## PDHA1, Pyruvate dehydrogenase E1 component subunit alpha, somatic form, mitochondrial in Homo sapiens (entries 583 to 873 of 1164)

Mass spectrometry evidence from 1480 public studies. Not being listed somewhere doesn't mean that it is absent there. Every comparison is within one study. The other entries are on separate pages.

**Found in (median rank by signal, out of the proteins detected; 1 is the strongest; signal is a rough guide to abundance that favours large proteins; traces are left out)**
* A549-ACE2 cells (Homo sapiens with Severe acute respiratory syndrome-related coronavirus)	#1100 of 5700 (1 study)
* 92-1 cells	#800 of 2900 (1 study)
* BEAS-2B cells	#1100 of 5100 (2 studies, 600 to 1500)
* MDA-MB-231-LM2 cells	#1100 of 5600 (1 study)
* fibroblasts (Homo sapiens with human cytomegalovirus)	#1200 of 6600 (1 study)
* iPSC-derived midbrain progenitor cells	#1200 of 6700 (1 study)
* OMM2.5 cells	#860 of 3400 (1 study)
* SK-OV-3 cells	#980 of 4400 (4 studies, 760 to 1300)
* HUVEC	#1200 of 6000 (7 studies, 560 to 1800)
* glomerulus	#640 of 1900 (3 studies, 310 to 880)
* terminal ileum	#580 of 1500 (1 study)
* 3D bone model	#860 of 3300 (1 study)
* SKOV3-IP1 cells	#1200 of 6300 (1 study)
* dermal microvascular endothelial cells	#1200 of 6700 (2 studies)
* tumor	#1200 of 6200 (1 study)
* bone marrow mesenchymal stem cells	#950 of 4000 (3 studies, 680 to 1000)
* head and neck squamous cell carcinoma tumor	#1400 of 9200 (1 study)
* KGN cells	#970 of 4100 (3 studies, 600 to 1700)
* SK-N-SH cells (Homo sapiens with Severe acute respiratory syndrome coronavirus 2)	#1000 of 4600 (1 study)
* myotubes	#760 of 2500 (3 studies, 650 to 970)
* neural stem cell spheroids	#780 of 2600 (1 study)
* BT-20 cells	#1200 of 6000 (2 studies, 1000 to 1300)
* DLD-1 cells	#1000 of 4600 (7 studies, 610 to 1400)
* monocytes (Homo sapiens with Zika virus)	#820 of 2800 (1 study)
* internal thoracic artery endothelial cells	#840 of 3000 (1 study)
* A673 cells	#1200 of 5900 (2 studies, 1100 to 1200)
* thymus	#850 of 3100 (1 study)
* liver microtissues	#560 of 1300 (1 study)
* MCF-7 cells	#1100 of 4600 (31 studies, middle half 720 to 1300)
* skin	#920 of 3400 (9 studies, middle half 520 to 1000)
* intestinal epithelial cell monolayers	#1200 of 5500 (1 study)
* MelJuSo cells	#1100 of 5000 (2 studies, 700 to 1500)
* oral squamous cell carcinoma	#1100 of 4600 (1 study)
* neuroblastoma cells	#980 of 3800 (1 study)
* HFFF-TERT fibroblasts (Homo sapiens with Human betaherpesvirus 5)	#1300 of 7000 (2 studies, 1100 to 1600)
* HT-1080 cells	#1100 of 5000 (5 studies, 790 to 1200)
* HaCaT cells	#900 of 3200 (8 studies, middle half 770 to 990)
* EOL-1 cells	#1200 of 5900 (1 study)
* coronary artery endothelial cells	#1000 of 3900 (4 studies, 780 to 1200)
* alveolar type 2 epithelial cells	#810 of 2600 (1 study)
* HBEC3-KT cells	#1100 of 4600 (1 study)
* teratoma	#930 of 3400 (1 study)
* A-498 cells	#1400 of 7400 (1 study)
* pancreatic stroma	#720 of 2000 (1 study)
* platelets	#950 of 3500 (5 studies, 490 to 1200)
* regulatory T cells	#890 of 3100 (1 study)
* SK-N-BE(2)-C cells	#1100 of 4700 (1 study)
* olfactory mucosa	#930 of 3300 (1 study)
* CHME3 cells	#990 of 3800 (1 study)
* ES-2 cells	#1100 of 4800 (1 study)
* skin fibroblasts	#1000 of 4100 (9 studies, middle half 800 to 1200)
* SupT1 cells	#770 of 2300 (1 study)
* thrombus	#780 of 2300 (1 study)
* pancreatic tumor epithelium	#910 of 3200 (1 study)
* adrenal medulla	#800 of 2400 (1 study)
* lung alveoli	#670 of 1700 (1 study)
* SET-2 cells	#1300 of 5900 (1 study)
* MKN45 cells	#810 of 2400 (1 study)
* cancer-associated fibroblasts	#1300 of 6700 (2 studies, 980 to 1700)
* keratinocytes	#1100 of 4100 (6 studies, 560 to 1600)
* 786-O cells	#660 of 1600 (3 studies, 120 to 980)
* epidermis of skin equivalent	#1000 of 3700 (1 study)
* BxPC-3 cells	#960 of 3300 (3 studies, 840 to 1000)
* fibroblasts (Homo sapiens with Murine respirovirus)	#1400 of 7300 (1 study)
* dermis	#710 of 1800 (2 studies, 480 to 930)
* HEL cells	#1200 of 5500 (1 study)
* Jurkat cells	#1400 of 6500 (13 studies, middle half 1100 to 1800)
* HFF-1 cells	#1200 of 4700 (4 studies, 970 to 1400)
* bone marrow stromal cells	#900 of 2800 (2 studies, 790 to 1000)
* intermediate monocytes	#1100 of 4100 (1 study)
* synovial fibroblasts	#1300 of 6000 (1 study)
* 1BR3-hTERT cells	#1500 of 7400 (1 study)
* cytotrophoblast progenitor cells	#920 of 2900 (1 study)
* epithelium overlying fibroblastic foci	#860 of 2500 (1 study)
* OE19 cells	#970 of 3200 (1 study)
* A1847 cells	#1100 of 4400 (1 study)
* pelvis bone marrow	#1300 of 5500 (1 study)
* Patu-T cells	#900 of 2800 (1 study)
* skin-derived mast cells	#1100 of 4100 (1 study)
* Tig120 fibroblasts	#1000 of 3500 (1 study)
* ileal surface epithelium	#560 of 1100 (1 study)
* trophoblast stem cells	#1300 of 5200 (2 studies, 910 to 1600)
* MDA-MB-436 cells	#700 of 1600 (1 study)
* sonicate fluid	#910 of 2700 (1 study)
* ileum	#1000 of 3500 (1 study)
* conventional CD4+ T cells	#960 of 3000 (1 study)
* bronchial epithelial cells	#1300 of 5500 (1 study)
* MCF7-TR cells	#980 of 3100 (1 study)
* bronchial epithelial cells (Homo sapiens with Severe acute respiratory syndrome coronavirus 2)	#1300 of 5400 (1 study)
* lung	#1000 of 3200 (10 studies, middle half 630 to 1200)
* organotypic epidermis	#1400 of 6700 (1 study)
* epidermis	#760 of 1900 (3 studies, 350 to 1000)
* BeWo b30 cells	#1100 of 4000 (1 study)
* HFFF-TERT fibroblasts (Homo sapiens with Vaccinia virus)	#1500 of 6900 (2 studies, 1300 to 1600)
* ChiPS4 cells	#1100 of 3900 (1 study)
* epithelial cells	#950 of 2900 (1 study)
* OCI-Ly1 cells	#1600 of 7900 (1 study)
* femoral artery	#1100 of 3600 (1 study)
* MOLT-4 cells	#1300 of 5600 (2 studies, 640 to 2000)
* OVCAR-8 cells	#1200 of 4100 (2 studies, 1100 to 1200)
* SW480 and SW620 cells	#1100 of 3700 (1 study)
* skeletal muscle myotubes	#1000 of 3400 (2 studies, 980 to 1100)
* Ewing sarcoma cells	#1500 of 7300 (1 study)
* HFFF-TERT fibroblasts	#1500 of 6900 (2 studies, 1300 to 1700)
* HMEC-1 cells	#1000 of 3300 (1 study)
* AsPC-1 cells	#1100 of 4000 (3 studies, 500 to 1700)
* LN-18 cells	#860 of 2300 (1 study)
* HCCLM3 cells	#1400 of 5800 (1 study)
* skull bone marrow	#1200 of 4300 (1 study)
* chorionic villi	#620 of 1100 (2 studies, 270 to 970)
* Hep3B2.1-7 cells	#1500 of 6600 (1 study)
* fibroblastic foci	#820 of 2000 (2 studies, 790 to 840)
* bronchial epithelial cells (Homo sapiens with Severe acute respiratory syndrome-related coronavirus)	#1400 of 5400 (1 study)
* meningioma	#740 of 1600 (2 studies, 640 to 830)
* T2 cells	#1300 of 4700 (1 study)
* dermal fibroblasts	#1300 of 5300 (10 studies, middle half 1000 to 1600)
* intervertebral disc	#680 of 1400 (1 study)
* adipose-derived stem cells	#1000 of 3100 (1 study)
* HFFF2 cells (Homo sapiens with Human betaherpesvirus 5)	#1500 of 6800 (1 study)
* podocytes	#960 of 2700 (2 studies, 590 to 1300)
* cardiac fibroblasts	#1100 of 3200 (2 studies, 930 to 1200)
* bone marrow stromal stem cells	#1100 of 3700 (1 study)
* HFFF2 cells	#1500 of 6700 (1 study)
* kidney organoids	#1200 of 3800 (2 studies, 790 to 1500)
* HK-2 cells (Homo sapiens with Severe acute respiratory syndrome coronavirus 2)	#1200 of 4300 (1 study)
* SK-MEL-239 cells	#1300 of 4700 (1 study)
* differentiated SH-SY5Y cells	#690 of 1300 (1 study)
* air-liquid interface bronchial epithelial cultures (Homo sapiens with Rhinovirus C)	#830 of 1900 (1 study)
* SNU-423 cells	#1500 of 6600 (1 study)
* triple-negative breast cancer cells	#900 of 2300 (1 study)
* cortical neurons	#880 of 2200 (1 study)
* bone marrow reticulocytes	#790 of 1700 (1 study)
* SUIT-2.028 cells	#790 of 1700 (1 study)
* NCI-H1568 cells	#1600 of 7200 (1 study)
* ARPE-19 cells	#1500 of 6600 (2 studies, 1500 to 1600)
* prostate tumor xenograft	#740 of 1500 (1 study)
* CFPAC-1 cells	#920 of 2300 (1 study)
* small airway	#980 of 2600 (1 study)
* BT40 cells	#1300 of 4600 (1 study)
* MCF7 and T47D cells	#1700 of 7400 (1 study)
* cerebellar cortex	#750 of 1500 (1 study)
* UT-7 cells	#1500 of 5900 (1 study)
* coronary artery smooth muscle cells	#1200 of 3600 (2 studies, 1000 to 1300)
* esophageal epithelium	#970 of 2500 (1 study)
* intracellular in epithelial cells (Pseudomonas aeruginosa with Homo sapiens)	#1300 of 4200 (1 study)
* luminal progenitor cells	#1500 of 5800 (1 study)
* medulla oblongata	#1100 of 2900 (1 study)
* WM-266-4 cells	#980 of 2500 (1 study)
* RPE1 cells	#1200 of 3800 (4 studies, 860 to 1900)
* Huh-7 Lunet cells	#1000 of 2700 (1 study)
* skeletal muscle organoids	#600 of 920 (1 study)
* mature scar	#740 of 1400 (1 study)
* AC16 cells (Homo sapiens with Severe acute respiratory syndrome coronavirus 2)	#1300 of 4400 (1 study)
* cartilage chondrocytes	#1100 of 3100 (1 study)
* CD8+ T cells	#1000 of 2600 (3 studies, 850 to 1300)
* WI-38 cells	#1000 of 2500 (1 study)
* induced regulatory T cells	#1200 of 3500 (1 study)
* blood platelets	#1000 of 2600 (4 studies, 640 to 1300)
* lymph node	#920 of 2000 (1 study)
* C3A cells	#1200 of 3400 (1 study)
* RCC4 cells	#1600 of 6300 (1 study)
* frontal lobe	#1100 of 3000 (1 study)
* dental pulp stem cells	#1400 of 4400 (1 study)
* bronchoalveolar lavage fluid	#1400 of 4600 (1 study)
* articular chondrocytes	#1800 of 7200 (1 study)
* appendix	#950 of 2000 (1 study)
* bone marrow mesenchymal progenitor cells	#1200 of 3500 (1 study)
* intrahepatic cholangiocarcinoma cell lines	#1100 of 2700 (1 study)
* ABC-1 cells	#1200 of 3300 (1 study)
* PL45 cells	#1100 of 2500 (1 study)
* Panc 10.05 cells	#1600 of 5500 (1 study)
* melanoma tumor	#1100 of 2700 (1 study)
* endometrium	#1400 of 4000 (1 study)
* VM-Cub-1 cells	#1100 of 2400 (1 study)
* pleura	#1600 of 5500 (1 study)
* low-density neutrophils	#1200 of 3200 (1 study)
* HPDE cells	#1100 of 2500 (1 study)
* duodenum	#850 of 1500 (1 study)
* hTERT RPE-1 cells	#1900 of 7100 (3 studies, 1100 to 2400)
* monocytes	#1200 of 2900 (4 studies, 650 to 1600)
* HGEK-16 gingival keratinocytes (Homo sapiens with Aggregatibacter aphrophilus)	#1300 of 3300 (1 study)
* trophectoderm stem cells	#1200 of 3000 (1 study)
* HFF-1 cells (Homo sapiens with Monkeypox virus)	#1300 of 3000 (1 study)
* circulating osteoprogenitor cells	#1200 of 2900 (1 study)
* intestine	#1100 of 2400 (2 studies, 840 to 1400)
* EGI-1 cells	#1800 of 5800 (1 study)
* vertebra bone marrow	#1700 of 5400 (1 study)
* lung microvascular endothelial cells	#1600 of 4600 (1 study)
* SiHa cells	#890 of 1400 (1 study)
* MO3.13 cells	#1200 of 2600 (2 studies, 1100 to 1300)
* HGEK-16 gingival keratinocytes (Homo sapiens with Aggregatibacter actinomycetemcomitans)	#1400 of 3300 (1 study)
* blood neutrophils	#1500 of 4000 (7 studies, 700 to 1900)
* HGEK-16 gingival keratinocytes (Homo sapiens with Aggregatibacter aphrophilus with Aggregatibacter actinomycetemcomitans)	#1400 of 3300 (1 study)
* SW1710 cells	#1200 of 2500 (1 study)
* activated CD4+ T cells	#1400 of 3400 (1 study)
* mesangial cells	#2000 of 6800 (1 study)
* sputum	#1200 of 2600 (1 study)
* Caki-1 cells	#1100 of 2200 (1 study)
* HPAC cells	#1600 of 4300 (2 studies, 930 to 2200)
* HGEK-16 gingival keratinocytes	#1400 of 3100 (1 study)
* alveoli	#920 of 1400 (1 study)
* LN-229 cells	#1300 of 2900 (1 study)
* prostate tumor orthograft (Homo sapiens with Mus musculus)	#1400 of 3000 (1 study)
* CHP-212 cells	#1100 of 1900 (1 study)
* H1975 cells	#1400 of 3000 (1 study)
* NUGC-4 cells	#1200 of 2300 (1 study)
* myoblasts (Homo sapiens with Zika virus)	#1500 of 3300 (1 study)
* SCC61 cells	#1500 of 3300 (1 study)
* pancreatic cancer cell lines	#1500 of 3500 (1 study)
* SU-DIPGXIII cells	#1300 of 2600 (1 study)
* MKN cells	#1200 of 2200 (1 study)
* ACH-3P cells	#1300 of 2600 (1 study)
* carotid atherosclerotic plaque	#1700 of 4400 (1 study)
* myoblasts	#1400 of 2700 (2 studies, 1200 to 1500)
* pancreatic tumor stroma	#1200 of 1900 (1 study)
* HFE145 cells	#1300 of 2400 (1 study)
* PANC-1 and stellate cell co-culture	#1300 of 2200 (1 study)
* HCT-15 cells	#2100 of 5900 (2 studies, 990 to 3300)
* HFE cells	#1200 of 1700 (1 study)
* OCI cells	#1500 of 2900 (1 study)
* infrarenal aorta	#1400 of 2300 (1 study)
* stratum corneum	#1700 of 3500 (1 study)
* HFF cells infected with parasites (Toxoplasma gondii with Homo sapiens)	#1900 of 4000 (1 study)
* anus	#1500 of 2600 (1 study)
* neutrophils	#1700 of 3100 (4 studies, 1500 to 1700)
* JSQ-3 cells	#1800 of 3300 (1 study)
* TIG-3 cells	#2600 of 6700 (1 study)
* blood	#1900 of 3400 (1 study)
* HFFF-TERT fibroblasts (Homo sapiens with human cytomegalovirus)	#2500 of 5800 (1 study)
* WPMY-1 cells	#1800 of 3100 (1 study)
* H1792 cells	#1900 of 2900 (1 study)
* RERF-LC-KJ cells	#2100 of 3300 (1 study)
* THP-1 macrophages (Homo sapiens with Vaccinia virus)	#3300 of 7200 (1 study)
* HaCaT cells (Homo sapiens with Human alphaherpesvirus 1)	#3100 of 5800 (1 study)
* LM2 cells	#4500 of 7400 (1 study)

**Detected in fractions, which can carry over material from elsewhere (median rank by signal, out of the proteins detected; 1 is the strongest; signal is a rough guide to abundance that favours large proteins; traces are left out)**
* HEK293T cells, mitochondria	#52 of 2800 (3 studies, 33 to 130)
* SH-SY5Y cells, mitochondria	#64 of 3000 (1 study)
* HAP1 cells, mitochondria	#65 of 2700 (1 study)
* induced pluripotent stem cells, mitochondria-enriched membranes	#93 of 3300 (1 study)
* substantia nigra, synaptosomes	#53 of 1100 (1 study)
* angular gyrus, Sarkosyl-soluble fraction	#110 of 4000 (1 study)
* cerebral cortex, synaptoneurosomes	#120 of 5400 (1 study)
* melanoma cells, 40S ribosomal subunits	#40 of 460 (1 study)
* K562 cells, mitochondria soluble fraction	#90 of 2200 (1 study)
* skeletal muscle, mitochondria-enriched fraction	#70 of 1100 (1 study)
* fibroblasts, mitochondria	#110 of 2300 (1 study)
* HEK293 cells, mitochondria	#120 of 2900 (7 studies, 25 to 230)
* PC-3 cells, membranes	#170 of 4600 (1 study)
* MDA-MB-231 cells, membranes	#170 of 4300 (1 study)
* HD-MB03 cells, nucleus	#130 of 2200 (1 study)
* HEK293 cells, nucleoplasm	#170 of 3700 (2 studies, 160 to 180)
* HEK293T cells, mitoribosomes	#70 of 580 (1 study)
* K562 cells, mitochondria	#170 of 3100 (1 study)
* U2OS cells, mitochondria	#150 of 2100 (1 study)
* angular gyrus, sarkosyl-insoluble fraction	#300 of 7500 (1 study)
* HEK293F cells, microsomes	#220 of 3500 (1 study)
* iPSC-derived cortical neurons, insoluble fraction	#220 of 3200 (1 study)
* HEK293 cells, polysome fractions 9-10	#220 of 2900 (1 study)
* HAP1 cells, nucleus	#200 of 2400 (1 study)
* retina, RIPA buffer extract	#290 of 4600 (1 study)
* HCT116 cells, mitochondria	#200 of 1900 (2 studies, 80 to 310)
* adipocytes, mitochondria	#210 of 2000 (1 study)
* hippocampus, lysis buffer extract	#300 of 4300 (1 study)
* activated naive B cells, membranes	#79 of 290 (1 study)
* cerebral cortex, sarkosyl-insoluble fraction	#200 of 1800 (1 study)
* LAPC-4 cells, extracellular vesicles	#360 of 5600 (1 study)
* engineered vascular tissue, ECM-enriched extract (guanidine)	#450 of 7800 (1 study)
* spinal cord, synaptoneurosomes	#380 of 5500 (1 study)
* Caco-2 cells, membranes	#270 of 2600 (1 study)
* HEK293T cells, gel filtration complex fractions	#210 of 1500 (1 study)
* kidney organoids, cellular fraction	#340 of 4100 (1 study)
* glioblastoma cells, mitochondria-associated membranes	#470 of 7500 (1 study)
* Brodmann area 39 cortex, sarkosyl-insoluble fraction	#190 of 1200 (1 study)
* HEK293 cells, exported nanoparticle-condensate complexes	#290 of 2500 (1 study)
* retinal pigment epithelium, mitochondria-enriched fraction	#390 of 4100 (1 study)
* kidney tubulointerstitium, cellular fraction	#280 of 2000 (1 study)
* retina, lysis buffer extract	#410 of 4400 (1 study)
* glomerulus, cellular fraction	#300 of 2300 (1 study)
* engineered vascular tissue, soluble extract	#570 of 8100 (1 study)
* kidney organoids, extracellular matrix	#380 of 3500 (1 study)
* frontal cortex, aggregate-depleted supernatant	#260 of 1500 (1 study)
* iPSC-derived motor neurons, synaptosomes	#380 of 3300 (1 study)
* brain, extracellular matrix	#240 of 1200 (1 study)
* MCF7 cells, membrane and organelle fraction	#290 of 1800 (1 study)
* P493-6 cells, membranes	#360 of 2700 (1 study)
* brain white matter, myelin	#480 of 4600 (1 study)
* substantia nigra, neuromelanin granules	#310 of 1800 (1 study)
* middle frontal gyrus, membranes	#300 of 1700 (1 study)
* Jurkat cells, nucleus	#320 of 1900 (1 study)
* HepG2 cells, mitochondria	#300 of 1700 (1 study)
* omentum, extracellular matrix	#210 of 730 (1 study)